## At1g56700 (Peptidase C15, pyroglutamyl peptidase I-like protein), Arabidopsis thaliana

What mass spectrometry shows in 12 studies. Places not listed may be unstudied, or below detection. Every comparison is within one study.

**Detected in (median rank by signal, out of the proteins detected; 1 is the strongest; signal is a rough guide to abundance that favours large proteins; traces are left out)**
seedling; no. 1700 of 5700 (4 studies, 1400 to 3500)
rosette; no. 900 of 1600 (1 study)
root; no. 3100 of 6600 (3 studies, 1600 to 5000)
whole plant; no. 4100 of 7700 (2 studies, 2100 to 6100)

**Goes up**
48 h vs 26 h after imbibition — seeds of Arabidopsis thaliana Col-0 — 4.2× (n=3)
imbibed (48 h) vs after-ripened seeds, monosomal fraction — seeds of Arabidopsis thaliana accession Col-0 — quantified only in Col IM mono (n=3)

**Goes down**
Cvi-0 vs Col-0, imbibed seeds, monosomal fraction — seeds of Arabidopsis thaliana accession Cvi-0 vs seeds of Arabidopsis thaliana accession Col-0 — 3.6× (n=3)